Psmc4 26S proteasome regulatory subunit 6B, Mus musculus [P54775] (entries 1 to 236 of 473)

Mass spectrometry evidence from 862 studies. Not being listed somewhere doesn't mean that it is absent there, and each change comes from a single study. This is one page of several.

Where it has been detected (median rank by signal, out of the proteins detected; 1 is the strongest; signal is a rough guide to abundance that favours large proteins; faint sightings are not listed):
- granulosa cells: #83 of 3200 (1 study)
- cortical neurons (Mus musculus with West Nile virus): #180 of 4800 (1 study)
- spermatocytes: #230 of 7000 (1 study)
- Th2 cells: #250 of 7200 (2 studies, 200 to 300)
- inhibitory forebrain neurons: #200 of 3800 (1 study)
- hepatoma cells: #310 of 8600 (1 study)
- immortalized macrophages: #210 of 3400 (2 studies, 140 to 270)
- LM3 cells: #270 of 5800 (1 study)
- embryo head: #350 of 7400 (1 study)
- B16-F10 cells: #360 of 7400 (1 study)
- bone marrow inflammatory monocytes: #350 of 6700 (1 study)
- lung fibroblasts: #360 of 7100 (1 study)
- reticulocytes: #200 of 2000 (1 study)
- posterior presomitic mesoderm: #410 of 7400 (1 study)
- C2C12 cells: #370 of 6100 (2 studies, 260 to 490)
- head: #370 of 5800 (1 study)
- cardiac endothelial cells: #220 of 2100 (1 study)
- small cell lung cancer cells: #370 of 5700 (1 study)
- RIL-175 cells: #210 of 1900 (1 study)
- retinal progenitor cells: #340 of 4700 (1 study)
- embryonic cerebral cortex: #390 of 6200 (2 studies, 270 to 510)
- blood progenitor cells: #460 of 8300 (1 study)
- MIN6 cells: #380 of 5600 (2 studies, 170 to 590)
- pancreatic epithelial cells: #370 of 5400 (1 study)
- round spermatids: #400 of 6100 (2 studies, 250 to 550)
- cortical projection neurons: #200 of 1400 (1 study)
- anterior presomitic mesoderm: #460 of 7500 (1 study)
- pancreatic cancer organoids: #380 of 5100 (1 study)
- somites: #460 of 7500 (1 study)
- lens: #300 of 3100 (2 studies, 220 to 380)
- Ba/F3 cells: #380 of 4900 (3 studies, 380 to 470)
- iKras PDAC cells: #390 of 5100 (1 study)
- pericytes: #400 of 5000 (1 study)
- gastruloids: #400 of 5000 (1 study)
- cortical thymic epithelial cells: #310 of 2900 (1 study)
- Renca cells: #170 of 920 (1 study)
- kidney medullary cells: #370 of 4200 (1 study)
- MEF cells: #430 of 5100 (1 study)
- NIH-3T3 cells: #390 of 4300 (9 studies, middle half 370 to 460)
- embryonic stem cells: #420 of 4900 (25 studies, middle half 310 to 550)
- pluripotent stem cells: #510 of 7000 (1 study)
- spinal cord neural stem cells: #450 of 5400 (1 study)
- Pfa1 cells: #390 of 4100 (1 study)
- AML cells: #460 of 5600 (1 study)
- lung tumor: #440 of 5000 (2 studies, 430 to 460)
- ovary: #530 of 6900 (2 studies, 460 to 600)
- AML12 cells: #410 of 4100 (3 studies, 300 to 940)
- activated splenocytes: #460 of 5000 (1 study)
- B16 cells: #480 of 5600 (1 study)
- muscle satellite cells: #340 of 2700 (1 study)
- mini-oocytes: #510 of 6000 (1 study)
- osteoclasts: #390 of 3400 (1 study)
- lung adenocarcinoma cells: #500 of 5500 (1 study)
- sperm: #430 of 4200 (3 studies, 220 to 620)
- CD8+ T cells: #530 of 6100 (14 studies, middle half 400 to 700)
- spermatogonia: #520 of 5900 (2 studies, 270 to 770)
- skin fibroblasts: #500 of 5400 (1 study)
- thymus: #610 of 7800 (3 studies, 510 to 940)
- bone marrow pro/pre-B cells: #450 of 4200 (1 study)
- spinal cord stem cell cultures: #490 of 4900 (1 study)
- KPK cells: #420 of 3700 (1 study)
- neural stem cells: #420 of 3600 (4 studies, 250 to 550)
- pre-B cells: #380 of 3000 (2 studies, 320 to 440)
- cortico-hippocampal neurons: #430 of 3800 (1 study)
- NCU10K cells: #420 of 3600 (1 study)
- cultured hippocampal neurons: #470 of 4400 (1 study)
- primary myoblasts: #500 of 5000 (2 studies, 420 to 590)
- embryonic fibroblasts: #490 of 4700 (25 studies, middle half 380 to 720)
- diaphragm: #570 of 6100 (1 study)
- preosteoclasts: #540 of 5600 (1 study)
- bEnd.3 cells: #530 of 5300 (2 studies, 440 to 620)
- cytotoxic T cells: #590 of 6600 (5 studies, 520 to 700)
- blastocyst: #480 of 4200 (5 studies, 380 to 640)
- hippocampal neurons: #630 of 7300 (2 studies, 520 to 740)
- J774A.1 cells: #420 of 3200 (2 studies, 220 to 620)
- MutuDC cells: #600 of 6400 (1 study)
- nucleus pulposus: #490 of 4300 (1 study)
- visceral adipose tissue: #590 of 6300 (2 studies, 270 to 920)
- left atrium: #540 of 5300 (2 studies, 420 to 670)
- BV-2 cells: #580 of 6000 (5 studies, 360 to 740)
- femur: #600 of 6200 (1 study)
- forebrain excitatory neurons: #520 of 4700 (1 study)
- mammary tumor cells: #400 of 2800 (2 studies, 250 to 560)
- CGR8 cells: #600 of 6000 (1 study)
- activated B cells: #690 of 7800 (2 studies, 480 to 890)
- bone marrow monocytes: #500 of 4100 (1 study)
- RAW264.7 cells (Mus musculus with Streptococcus suis): #420 of 2800 (1 study)
- mast cells: #640 of 6600 (1 study)
- leukemia stem cells: #610 of 6100 (2 studies, 410 to 820)
- activated CD4+ T cells: #540 of 4600 (2 studies, 400 to 670)
- MH22a cells: #630 of 6300 (1 study)
- cultured microglia: #670 of 7000 (1 study)
- forearm bone: #640 of 6400 (1 study)
- rectus femoris muscle: #410 of 2700 (1 study)
- embryonic heart ventricle: #180 of 500 (1 study)
- paw skin: #670 of 6900 (2 studies, 570 to 760)
- hematopoietic progenitor cells: #650 of 6600 (1 study)
- lymph node fibroblastic reticular cells: #420 of 2800 (1 study)
- right atrium: #600 of 5500 (2 studies, 510 to 690)
- CT26 cells: #370 of 2100 (1 study)
- testis: #580 of 5200 (9 studies, middle half 520 to 880)
- neocortex: #590 of 5100 (1 study)
- spleen B cells: #630 of 5900 (2 studies, 610 to 650)
- CLU177 cells: #530 of 4100 (1 study)
- germinal vesicle oocytes: #500 of 3800 (2 studies, 400 to 610)
- neural progenitor cells: #400 of 2400 (3 studies, 320 to 450)
- NSC-34 cells: #660 of 6300 (1 study)
- pelvis: #650 of 6100 (1 study)
- fibroblasts: #660 of 6400 (2 studies, 540 to 790)
- muscle: #490 of 3500 (3 studies, 480 to 650)
- pancreatic cancer cells: #700 of 7100 (1 study)
- MPC3 cells: #420 of 2500 (1 study)
- N9 microglia: #670 of 6300 (1 study)
- γδT17 cells: #660 of 6100 (1 study)
- BMA3.1A7 cells: #630 of 5500 (1 study)
- tail tendon: #420 of 2300 (1 study)
- RAW264.7 cells: #540 of 3800 (6 studies, 360 to 620)
- epididymal white adipose tissue: #610 of 4800 (5 studies, 460 to 940)
- spleen T cells: #510 of 3300 (1 study)
- Y1 cells: #510 of 3400 (1 study)
- reprogrammed hepatocytes: #540 of 3800 (1 study)
- Hepa 1-6 cells: #690 of 6100 (2 studies, 510 to 870)
- embryo: #650 of 5400 (2 studies, 410 to 890)
- C2C12 myoblasts: #370 of 1700 (1 study)
- gonadal adipose tissue: #710 of 6400 (1 study)
- ML-1 cells: #750 of 7000 (1 study)
- subcutaneous adipose tissue: #710 of 6200 (2 studies, 480 to 940)
- cancer-associated fibroblasts: #670 of 5500 (1 study)
- pancreatic beta cells: #480 of 2700 (2 studies, 150 to 800)
- back skin: #550 of 3600 (1 study)
- colon epithelial cells: #640 of 4700 (5 studies, 460 to 1400)
- cortical astrocytes: #580 of 3900 (2 studies, 550 to 600)
- Hoxb8-FL cells: #480 of 2600 (1 study)
- CD4+ T cells: #730 of 6100 (9 studies, middle half 580 to 880)
- blood basophils: #570 of 3700 (1 study)
- B cells: #740 of 6000 (3 studies, 650 to 940)
- primary neurons: #680 of 5000 (2 studies, 560 to 800)
- LLC cells: #700 of 5500 (1 study)
- calvaria: #640 of 4600 (1 study)
- immortalized bone marrow-derived macrophages: #620 of 4300 (4 studies, 300 to 710)
- natural killer cells: #640 of 4600 (2 studies, 560 to 730)
- calvarial osteoblasts: #670 of 4800 (1 study)
- cortical neurons: #670 of 4900 (9 studies, middle half 540 to 740)
- thalamus: #900 of 8800 (1 study)
- spleen: #770 of 6300 (12 studies, middle half 680 to 860)
- dorsal root ganglion macrophages: #420 of 1900 (1 study)
- cortical cultures: #630 of 4200 (1 study)
- large intestine: #820 of 7300 (1 study)
- KP-1 cells: #590 of 3600 (1 study)
- marginal zone B cells: #680 of 4900 (1 study)
- neuroblastoma tumor: #890 of 8200 (2 studies, 780 to 1000)
- splenic marginal zone B cells: #690 of 4900 (1 study)
- midbrain: #700 of 5100 (1 study)
- intestinal organoids: #670 of 4600 (3 studies, 500 to 690)
- GT1-7 cells: #600 of 3700 (1 study)
- intestine: #770 of 6000 (4 studies, 480 to 1200)
- adipose tissue: #800 of 6500 (1 study)
- intestinal crypts: #610 of 3800 (2 studies, 450 to 780)
- mIMCD-3 cells: #710 of 5100 (2 studies, 270 to 1200)
- neural retina: #790 of 6200 (2 studies, 640 to 940)
- liver endothelial cells: #640 of 4100 (1 study)
- bone marrow stromal cells: #280 of 800 (1 study)
- preCFU-E bone marrow progenitors: #670 of 4400 (1 study)
- hematopoietic stem cells: #720 of 5100 (2 studies, 520 to 920)
- T-cell blasts: #650 of 4100 (1 study)
- spinal cord macrophages: #930 of 8400 (1 study)
- lens fiber cells: #490 of 2300 (1 study)
- pancreatic islets: #780 of 5700 (6 studies, 440 to 1200)
- lung tumor-derived cells: #440 of 1800 (1 study)
- bone marrow-derived macrophages: #620 of 3600 (13 studies, middle half 580 to 820)
- full-grown oocytes: #590 of 3200 (2 studies, 560 to 630)
- lacrimal gland: #400 of 1500 (1 study)
- cochlea: #380 of 1300 (1 study)
- Hoxb8 progenitor cells: #730 of 4800 (1 study)
- cardiac outflow tract: #840 of 6200 (1 study)
- MII oocytes: #770 of 5200 (3 studies, 630 to 1500)
- ileum: #670 of 3800 (2 studies, 440 to 900)
- lymph node T cells: #910 of 7000 (1 study)
- Th17 cells: #730 of 4600 (2 studies, 440 to 1000)
- primary hepatocytes: #760 of 4900 (2 studies, 730 to 790)
- liver sinusoidal endothelial cells: #880 of 6500 (1 study)
- mixed forebrain culture: #630 of 3300 (1 study)
- forepaw: #640 of 3500 (1 study)
- macrophages: #810 of 5500 (2 studies, 760 to 860)
- bone marrow neutrophils: #690 of 4000 (3 studies, 520 to 890)
- LSK hematopoietic stem and progenitor cells: #430 of 1500 (1 study)
- fetal liver HSPCs: #670 of 3800 (1 study)
- oocytes: #500 of 2000 (8 studies, middle half 400 to 800)
- induced regulatory T cells: #680 of 3800 (1 study)
- stomach: #980 of 7700 (3 studies, 900 to 1200)
- extensor digitorum longus muscle: #650 of 3400 (2 studies, 550 to 760)
- T cells: #800 of 5100 (4 studies, 660 to 930)
- renal proximal tubule cells: #510 of 2000 (1 study)
- tenocytes: #890 of 6200 (1 study)
- preMegE bone marrow progenitors: #740 of 4200 (1 study)
- EpH4 cells: #480 of 1800 (1 study)
- distal colon: #880 of 6000 (1 study)
- pulmonary artery smooth muscle cells: #540 of 2200 (1 study)
- cecum: #740 of 4200 (1 study)
- liver: #770 of 4500 (94 studies, middle half 590 to 900)
- glomeruli: #1100 of 9700 (1 study)
- cortical cultures (Mus musculus with Human alphaherpesvirus 1): #740 of 4100 (1 study)
- gastrocnemius muscle: #680 of 3400 (5 studies, 500 to 1100)
- J774A.1 cells (Mus musculus with Mycobacterium smegmatis): #240 of 430 (1 study)
- gonadal white adipocytes: #1000 of 7600 (1 study)
- prefrontal cortex: #890 of 5600 (4 studies, 700 to 1300)
- kidney: #850 of 5100 (26 studies, middle half 700 to 1000)
- small intestine epithelium: #780 of 4200 (2 studies, 590 to 970)
- proximal colon: #920 of 5900 (1 study)
- Neuro-2a cells: #870 of 5200 (4 studies, 500 to 1100)
- podocytes: #890 of 5500 (2 studies, 790 to 980)
- left ventricle: #830 of 4700 (6 studies, 460 to 1100)
- C2C12 myotubes: #740 of 3700 (4 studies, 540 to 790)
- forebrain: #830 of 4700 (2 studies, 640 to 1000)
- quadriceps muscle: #680 of 3100 (3 studies, 590 to 1000)
- bone marrow: #810 of 4400 (4 studies, 510 to 990)
- alveolar macrophages: #770 of 4000 (1 study)
- right ventricle: #860 of 4800 (4 studies, 510 to 1200)
- brain: #830 of 4400 (47 studies, middle half 630 to 1000)
- naive CD4+ T cells: #740 of 3500 (4 studies, 350 to 890)
- microglia: #950 of 5600 (10 studies, middle half 850 to 1000)
- sublingual gland: #790 of 3900 (1 study)
- colon epithelium (Mus musculus with Citrobacter rodentium): #1000 of 6300 (1 study)
- heart left ventricle: #680 of 2900 (7 studies, 450 to 1100)
- alveolar type 2 cells: #780 of 3700 (1 study)
- jejunum: #940 of 5400 (3 studies, 510 to 1200)
- soleus muscle: #760 of 3500 (8 studies, middle half 590 to 940)
- colon crypt stem cells: #520 of 1600 (1 study)
- monocytic MDSCs: #560 of 1900 (1 study)
- type II pneumocytes: #530 of 1600 (1 study)
- liver-recruited macrophages: #900 of 4600 (1 study)
- skeletal muscle: #780 of 3500 (14 studies, middle half 570 to 960)
- olfactory bulb: #800 of 3600 (3 studies, 710 to 860)
- lung: #950 of 5000 (21 studies, middle half 720 to 1000)
- heart: #780 of 3400 (35 studies, middle half 640 to 1000)
- naive CD8+ T cells: #920 of 4700 (2 studies, 730 to 1100)